**Polar metabolites in wild-type mouse cerebral hemispheres (LC-MS, positive mode)**

Cerebral hemispheres were taken from 4-month-old wild-type C57BL/6 mice of both sexes and frozen immediately after the cerebellum was removed. They served as controls in a study of mice lacking DJ-1 (PARK7), a gene whose loss causes a rare recessive form of Parkinson's disease. Small molecules were measured on a commercial untargeted metabolomics platform using positive-mode liquid chromatography–mass spectrometry.

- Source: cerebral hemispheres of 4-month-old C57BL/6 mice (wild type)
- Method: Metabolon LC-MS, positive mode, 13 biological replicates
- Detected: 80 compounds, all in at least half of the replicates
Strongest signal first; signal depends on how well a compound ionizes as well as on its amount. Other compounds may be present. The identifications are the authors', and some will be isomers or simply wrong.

| Name | Detected in |
| --- | --- |
| Creatine | 13/13 |
| Adenosine | 13/13 |
| Glutamine | 13/13 |
| Glutamic acid | 13/13 |
| Nicotinamide | 13/13 |
| N-Acetylaspartic acid | 13/13 |
| Glycerophosphocholine | 13/13 |
| Glutathione | 13/13 |
| Phenylalanine | 13/13 |
| Leucine | 13/13 |
| Valine | 13/13 |
| Choline | 13/13 |
| CAR 2:0 | 13/13 |
| Isoleucine | 13/13 |
| Glutathione disulfide | 13/13 |
| Tyrosine | 13/13 |
| Phosphocholine | 13/13 |
| AMP | 13/13 |
| Proline | 13/13 |
| Carnitine | 13/13 |
| Methionine | 13/13 |
| Xanthine | 13/13 |
| Tryptophan | 13/13 |
| N-Acetylaspartylglutamic acid | 13/13 |
| gamma-Glutamylglutamic acid | 13/13 |
| Guanosine | 13/13 |
| Pantothenic acid | 13/13 |
| 3-Dehydrocarnitine (tentative) | 13/13 |
| Pyroglutamine (tentative) | 13/13 |
| Spermidine | 13/13 |
| Betaine | 13/13 |
| Threonine | 13/13 |
| Arginine | 13/13 |
| Lysine | 13/13 |
| Creatinine | 13/13 |
| Cytidine | 13/13 |
| Acetylcholine | 13/13 |
| gamma-Glutamylglutamine | 13/13 |
| CAR 3:0 | 13/13 |
| N-Acetylneuraminic acid | 13/13 |
| Ergothioneine | 13/13 |
| Pipecolic acid | 13/13 |
| N-Acetylglutamic acid | 13/13 |
| LPC 16:0 | 13/13 |
| 4-Guanidinobutanoic acid | 13/13 |
| C-Glycosyltryptophan (tentative) | 13/13 |
| Cysteine-glutathione disulfide | 13/13 |
| CAR 4:0 | 13/13 |
| 5-Aminovaleric acid | 13/13 |
| Stachydrine | 13/13 |
| 3-Hydroxyisovalerylcarnitine | 13/13 |
| 1-Methylimidazoleacetic acid | 13/13 |
| CMP | 13/13 |
| Glutarylcarnitine | 13/13 |
| GMP | 13/13 |
| Isovalerylcarnitine | 13/13 |
| N-Acetylglutamine | 13/13 |
| N-delta-Acetylornithine (tentative) | 13/13 |
| CDP-ethanolamine | 13/13 |
| Glutamic acid gamma-methyl ester | 13/13 |
| LPC 18:1 (tentative) | 13/13 |
| 5'-Methylthioadenosine | 13/13 |
| Isobutyrylcarnitine | 13/13 |
| CAR 5:0 | 13/13 |
| LPC 18:1 | 13/13 |
| Citrulline | 13/13 |
| Pyridoxal | 13/13 |
| Homostachydrine (tentative) | 13/13 |
| LPC 18:0 | 13/13 |
| NAD+ | 13/13 |
| Glycylleucine | 13/13 |
| 1-Methyladenosine | 13/13 |
| LPC 16:0 (tentative) | 12/13 |
| LPC 20:4 (tentative) | 12/13 |
| LPC 22:6 (tentative) | 12/13 |
| Ophthalmic acid | 13/13 |
| Hydroxybutyrylcarnitine (tentative) | 12/13 |
| gamma-Glutamylleucine | 10/13 |
| 5-Hydroxyindoleacetic acid | 10/13 |
| Riboflavin | 10/13 |

Creatine leads the list, and the neuronal markers N-acetylaspartate and N-acetylaspartylglutamate both appear, as expected for brain tissue. Glutamine and glutamate rank high, in line with the glutamate–glutamine cycle between neurons and astrocytes. Intensities from untargeted detection depend on how well each compound ionizes, so ranks are not absolute amounts.